Homo sapiens RALB (Ras-related protein Ral-B) [P11234] (entries 1 to 231 of 924)

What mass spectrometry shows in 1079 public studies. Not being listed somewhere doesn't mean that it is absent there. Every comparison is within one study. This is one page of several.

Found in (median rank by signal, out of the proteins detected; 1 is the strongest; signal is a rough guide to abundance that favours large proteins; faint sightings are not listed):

germinal vesicle oocytes: rank 280 of 6000 (1 study)
2-cell embryo: rank 300 of 6100 (1 study)
trigeminal ganglion: rank 200 of 2300 (1 study)
PEO1 cells: rank 350 of 6300 (1 study)
thoracic aorta: rank 390 of 6800 (1 study)
umbilical vein endothelial cells: rank 400 of 5400 (5 studies, 280 to 2100)
bronchoalveolar lavage fluid: rank 400 of 3200 (2 studies, 240 to 560)
semen: rank 310 of 1800 (1 study)
blood neutrophils: rank 480 of 3800 (9 studies, middle half 420 to 1200)
platelets: rank 440 of 3100 (7 studies, 230 to 710)
skin-derived mast cells: rank 500 of 4100 (1 study)
renal proximal tubular epithelial cells: rank 690 of 7500 (1 study)
neutrophils: rank 440 of 3100 (4 studies, 220 to 510)
renal proximal tubular epithelial cells (Homo sapiens with BK polyomavirus): rank 700 of 7500 (1 study)
iPSC-derived dopaminergic neurons: rank 770 of 8800 (1 study)
dermal lymphatic endothelial cells: rank 580 of 4600 (1 study)
KM12C cells: rank 710 of 6800 (1 study)
microglia: rank 740 of 7200 (1 study)
BE(2)-C cells: rank 750 of 7400 (1 study)
valve interstitial cells: rank 760 of 7600 (1 study)
intestinal epithelial cell monolayers: rank 650 of 5500 (1 study)
stem cell-derived islets: rank 610 of 4700 (1 study)
oocytes: rank 390 of 1900 (1 study)
H441 cells: rank 800 of 7600 (3 studies, 740 to 820)
occipital artery: rank 610 of 4200 (1 study)
pheochromocytoma cells: rank 580 of 3600 (1 study)
adipose tissue mast cells: rank 530 of 3000 (1 study)
KM12SM cells: rank 790 of 6700 (1 study)
Panc 10.05 cells: rank 720 of 5500 (1 study)
temporal artery: rank 640 of 4200 (1 study)
blood platelets: rank 500 of 2600 (4 studies, 370 to 870)
hepatocyte-like cells: rank 580 of 3300 (1 study)
liver sinusoidal endothelial cells: rank 860 of 6800 (1 study)
H1975 cells: rank 580 of 3000 (1 study)
SU.86.86 cells: rank 950 of 7900 (1 study)
CD4+ CAR-T cells: rank 760 of 5100 (1 study)
intestinal organoid monolayers (Homo sapiens with microbial community): rank 860 of 6300 (1 study)
blastocyst: rank 820 of 5800 (1 study)
HCCLM3 cells: rank 830 of 5800 (1 study)
HMEC-1 cells: rank 630 of 3300 (1 study)
KM12 cells: rank 810 of 5500 (2 studies, 360 to 1300)
subcutaneous adipose tissue: rank 690 of 3900 (3 studies, 690 to 1200)
skin organoid epidermis: rank 930 of 7100 (1 study)
prostate cancer cells: rank 940 of 7100 (3 studies, 370 to 1800)
trophectoderm-like cells: rank 1100 of 8600 (1 study)
SW480 cells: rank 960 of 6900 (7 studies, 740 to 4000)
HBLAK cells: rank 570 of 2400 (1 study)
brain microvascular endothelial cells: rank 810 of 4900 (5 studies, 750 to 1000)
placental villi: rank 660 of 3200 (1 study)
VL-17A cells: rank 920 of 6100 (1 study)
hESC-derived organoids: rank 1000 of 7200 (1 study)
pancreatic ductal adenocarcinoma xenograft (Homo sapiens with Mus musculus): rank 650 of 2800 (1 study)
enteroids: rank 980 of 6300 (1 study)
stratum corneum: rank 740 of 3500 (1 study)
HPAF-II cells: rank 650 of 2700 (3 studies, 320 to 850)
Caco-2 cells: rank 870 of 4900 (6 studies, 390 to 3900)
GP2d cells: rank 990 of 6200 (1 study)
OCI cells: rank 670 of 2900 (1 study)
monocyte-derived macrophages: rank 820 of 4300 (9 studies, middle half 620 to 870)
iPSC-derived microglia: rank 870 of 4800 (4 studies, 730 to 1800)
endothelial colony forming cells: rank 1200 of 8300 (1 study)
sputum: rank 540 of 1800 (1 study)
HLE-B3 cells: rank 860 of 4600 (1 study)
urothelial cells (Homo sapiens with BK polyomavirus): rank 1100 of 7500 (1 study)
skin mast cells: rank 700 of 2900 (1 study)
urothelial cells: rank 1100 of 7500 (1 study)
hippocampal graft (Homo sapiens with Mus musculus): rank 1100 of 7600 (1 study)
amnion: rank 600 of 2100 (1 study)
bile duct: rank 890 of 4600 (1 study)
intermediate monocytes: rank 840 of 4100 (1 study)
rectal cancer: rank 840 of 4000 (1 study)
AsPC-1 cells: rank 850 of 4000 (3 studies, 720 to 1000)
cholangiocytes: rank 1200 of 7500 (1 study)
ABC-1 cells: rank 780 of 3300 (1 study)
EGI-1 cells: rank 1000 of 5800 (1 study)
HFFF-TERT fibroblasts (Homo sapiens with human cytomegalovirus): rank 1000 of 5800 (1 study)
iPSC-derived endothelial cells: rank 1100 of 6700 (1 study)
OV231 cells: rank 1200 of 7200 (1 study)
RERF-LC-KJ cells: rank 800 of 3300 (1 study)
amniotic fluid cells: rank 660 of 2200 (2 studies, 340 to 990)
sonicate fluid: rank 740 of 2700 (1 study)
head and neck squamous cell carcinoma tumor: rank 1400 of 9200 (1 study)
red blood cells: rank 340 of 550 (1 study)
AML cells: rank 1100 of 6000 (3 studies, 990 to 1800)
placenta barrier model: rank 1200 of 7000 (1 study)
placental villi (Homo sapiens with Zika virus): rank 830 of 3200 (1 study)
SW1990 cells: rank 1200 of 7000 (1 study)
kidney endothelial cells: rank 1400 of 8500 (1 study)
SK-MEL-28 cells: rank 1200 of 7000 (2 studies, 1200 to 1300)
liver endothelial cells: rank 1400 of 8400 (1 study)
CD4+ T cells: rank 1300 of 7700 (2 studies, 920 to 1700)
pleura: rank 1100 of 5500 (1 study)
diffuse intrinsic pontine glioma cells: rank 770 of 2600 (1 study)
iPSC-derived cortical neurons: rank 1100 of 5500 (2 studies, 630 to 1600)
prostate: rank 1000 of 4700 (2 studies, 480 to 1600)
SW620 cells: rank 1200 of 6500 (5 studies, 970 to 1900)
IMR-90 cells: rank 1300 of 7500 (1 study)
cardiac endothelial cells: rank 1400 of 8400 (1 study)
tumor-associated macrophages: rank 1100 of 4700 (2 studies, 600 to 1500)
iPSC-derived astrocytes: rank 1300 of 6800 (4 studies, 1200 to 3400)
HFE145 cells: rank 770 of 2400 (1 study)
DKFZ-BT40 cells: rank 1200 of 5600 (1 study)
iPSC-derived macrophages: rank 1100 of 4500 (4 studies, 520 to 2500)
RCC4 cells: rank 1300 of 6300 (1 study)
metastatic pancreatic ductal adenocarcinoma tumor: rank 1300 of 7000 (1 study)
LX-2 cells: rank 1400 of 7300 (2 studies, 830 to 1900)
interventricular septum: rank 1200 of 5400 (1 study)
451Lu cells: rank 1000 of 4000 (1 study)
U-87 MG cells: rank 1400 of 7400 (3 studies, 570 to 3400)
brain endothelial cells: rank 1500 of 8500 (1 study)
MRC-5 cells (Homo sapiens with Simian adenovirus Y25 with Severe acute respiratory syndrome coronavirus 2): rank 1200 of 5900 (1 study)
lung endothelial cells: rank 1500 of 8500 (1 study)
muscle-tendon tissue: rank 880 of 3000 (1 study)
induced hepatocytes: rank 1200 of 5900 (1 study)
SW1463 cells: rank 1500 of 8600 (1 study)
HUVEC: rank 1300 of 6000 (7 studies, 300 to 2500)
bile: rank 740 of 2000 (2 studies, 700 to 770)
blood: rank 960 of 3400 (1 study)
AGS cells: rank 1200 of 5300 (3 studies, 930 to 1300)
BT40 cells: rank 1100 of 4600 (1 study)
breast: rank 1300 of 5900 (3 studies, 560 to 2500)
HPNE cells: rank 1200 of 4900 (1 study)
HK-2 cells: rank 1100 of 4600 (2 studies, 1100 to 1200)
SCC61 cells: rank 970 of 3300 (1 study)
colon: rank 1100 of 4400 (6 studies, 620 to 1900)
mature monocyte-derived dendritic cells: rank 1000 of 3800 (1 study)
monocyte-derived mature dendritic cells: rank 1100 of 3900 (1 study)
H460 cells: rank 1200 of 4800 (2 studies, 710 to 1600)
meningioma: rank 790 of 2100 (1 study)
colon goblet cells: rank 1400 of 6800 (1 study)
MRC-5 cells: rank 1200 of 4700 (2 studies, 1000 to 1300)
gastric cancer cell lines: rank 1500 of 7500 (1 study)
HMy2.C1R cells: rank 1500 of 7700 (1 study)
BT-20 cells: rank 1300 of 6000 (2 studies, 1000 to 1600)
CD8+ CAR-T cells: rank 1400 of 6400 (1 study)
thrombus: rank 720 of 1800 (2 studies, 440 to 1000)
BJ-5ta cells: rank 1400 of 6400 (1 study)
LS1034 cells: rank 1500 of 7900 (1 study)
ECRF24 cells: rank 1000 of 3300 (1 study)
PNT1A cells: rank 1300 of 5300 (1 study)
MKN45 cells: rank 860 of 2400 (1 study)
mature monocyte-derived dendritic cells (Homo sapiens with human herpesvirus 1): rank 1100 of 3800 (1 study)
bone marrow stromal stem cells: rank 1100 of 3700 (1 study)
SK-OV-3 cells: rank 1200 of 4400 (4 studies, 790 to 2900)
Huh1 cells: rank 1300 of 5900 (2 studies, 600 to 2100)
fibroblasts (Homo sapiens with human cytomegalovirus): rank 1400 of 6600 (1 study)
C3A cells: rank 1000 of 3400 (1 study)
LNCaP AI cells: rank 1500 of 6700 (1 study)
cultured adipocytes: rank 1400 of 6000 (1 study)
right atrial appendage: rank 1100 of 3900 (1 study)
Caco-2 cells (Homo sapiens with Severe acute respiratory syndrome coronavirus 2): rank 1300 of 5100 (4 studies, 1100 to 2100)
induced neurons: rank 1500 of 7000 (4 studies, 570 to 2400)
kidney cortex: rank 1200 of 4600 (2 studies, 1200 to 1300)
gingival crevicular fluid (Homo sapiens with microbial community): rank 890 of 2500 (1 study)
Hs 578T cells: rank 1400 of 5800 (1 study)
AC16 cells: rank 1500 of 6500 (2 studies, 820 to 2100)
SK-HEP-1 cells: rank 1100 of 3600 (1 study)
saliva: rank 500 of 750 (2 studies, 480 to 520)
AC16 cells (Homo sapiens with Severe acute respiratory syndrome coronavirus 2): rank 1200 of 4400 (1 study)
neural stem cells: rank 1700 of 8400 (2 studies, 1200 to 2100)
bladder cancer cell lines: rank 1300 of 4900 (1 study)
3D intestinal model: rank 600 of 1100 (1 study)
limbal epithelial stem cells: rank 1200 of 4100 (1 study)
SNU-387 cells: rank 1500 of 6300 (2 studies, 550 to 2400)
MEG-01 cells: rank 1600 of 7300 (2 studies, 650 to 2500)
urine: rank 880 of 2300 (3 studies, 460 to 1500)
kidney: rank 1100 of 3600 (6 studies, 460 to 1800)
N/TERT-1 keratinocytes: rank 1500 of 6900 (1 study)
HaCaT cells: rank 1400 of 5800 (5 studies, 720 to 3500)
Huh7 xenograft tumor (Homo sapiens with Mus musculus): rank 1200 of 4400 (1 study)
mature monocyte-derived dendritic cells (Homo sapiens with human herpesvirus 2): rank 1200 of 3800 (1 study)
AML blasts: rank 1300 of 5000 (1 study)
jejunal enteroids: rank 1500 of 6700 (1 study)
uterine fluid: rank 930 of 2400 (1 study)
metastatic tumor: rank 860 of 2100 (1 study)
kidney tubulointerstitium: rank 1600 of 6800 (1 study)
HaCaT cells (Homo sapiens with Human alphaherpesvirus 1): rank 1400 of 5800 (1 study)
peripheral blood mononuclear cells: rank 1500 of 6100 (4 studies, 980 to 2800)
monocyte-derived mature dendritic cells (Homo sapiens with Human alphaherpesvirus 2): rank 1200 of 3900 (1 study)
monocyte-derived mature dendritic cells (Homo sapiens with Human alphaherpesvirus 1): rank 1200 of 3900 (1 study)
aortic endothelial cells: rank 1500 of 6100 (2 studies, 1400 to 1600)
peripheral blood leukemia cells: rank 1400 of 5600 (3 studies, 1300 to 3300)
TT cells: rank 1700 of 8100 (1 study)
DKFZ-BT66 cells: rank 1500 of 5700 (1 study)
patient-derived glioblastoma cells: rank 1200 of 4100 (1 study)
MCF10A cells: rank 1600 of 7200 (5 studies, 640 to 2300)
low-grade serous ovarian cancer cells: rank 1100 of 3400 (1 study)
dermal fibroblasts: rank 1400 of 5300 (10 studies, middle half 790 to 2000)
proximal tubular epithelial cells: rank 1500 of 6400 (1 study)
OECM-1 cells: rank 1600 of 6700 (1 study)
hepatic stellate cells: rank 1600 of 6400 (1 study)
Panc-1 cells: rank 1600 of 7200 (4 studies, 810 to 3100)
CHME3 cells: rank 1200 of 3800 (1 study)
BT-474 cells: rank 1500 of 6100 (3 studies, 980 to 1600)
feces (microbial community with Homo sapiens): rank 780 of 1600 (1 study)
decidua: rank 850 of 1900 (1 study)
differentiated neural progenitor cells: rank 1500 of 5900 (1 study)
SKOV3-IP1 cells: rank 1600 of 6300 (1 study)
liver microtissues: rank 710 of 1300 (1 study)
esophageal epithelium: rank 980 of 2500 (1 study)
HCC1937 cells: rank 1300 of 4100 (1 study)
adrenal gland: rank 1600 of 6300 (3 studies, 1400 to 2400)
COR-L24 cells: rank 1800 of 8500 (1 study)
H1299 cells: rank 1700 of 7300 (3 studies, 1600 to 1900)
HFF-1 cells: rank 1300 of 4000 (3 studies, 1300 to 1400)
Huh7 cells: rank 1700 of 7300 (10 studies, middle half 1300 to 2100)
MEL202 R625G-DEG cells: rank 1800 of 7900 (1 study)
meibomian gland carcinoma cells: rank 1200 of 3800 (1 study)
skin: rank 1100 of 3200 (8 studies, middle half 780 to 1600)
dermal microvascular endothelial cells: rank 1600 of 6700 (2 studies, 1100 to 2200)
esophagus: rank 1400 of 4600 (4 studies, 660 to 2200)
OE19 cells: rank 1200 of 3200 (1 study)
peripheral blood AML blasts: rank 1500 of 5500 (1 study)
jejunal enterocytes: rank 1600 of 6200 (1 study)
Caki-2 cells: rank 1200 of 3300 (1 study)
blood outgrowth endothelial cells: rank 1900 of 8300 (1 study)
MCF-7 cells: rank 1600 of 5900 (23 studies, middle half 970 to 2600)
A431 cells: rank 1800 of 7900 (3 studies, 890 to 3500)
vertebra: rank 1500 of 5700 (1 study)
Tig120 fibroblasts: rank 1200 of 3500 (1 study)
colorectal cancer organoids: rank 1400 of 4600 (4 studies, 500 to 2900)
thyroid: rank 900 of 1900 (1 study)
KM12L4a cells: rank 1500 of 5600 (1 study)
HepG2 cells: rank 1700 of 6400 (18 studies, middle half 1200 to 2000)
HFFF-TERT fibroblasts (Homo sapiens with Human betaherpesvirus 5): rank 1700 of 7000 (2 studies, 1300 to 2100)
ACHN cells: rank 1200 of 3400 (1 study)
retina: rank 950 of 2100 (1 study)
RD cells (Homo sapiens with Enterovirus A71): rank 1100 of 2600 (1 study)
T cells: rank 1400 of 4600 (4 studies, 760 to 2100)
granulosa cells: rank 1300 of 4000 (4 studies, 720 to 1800)
synovial fibroblasts: rank 1600 of 6000 (1 study)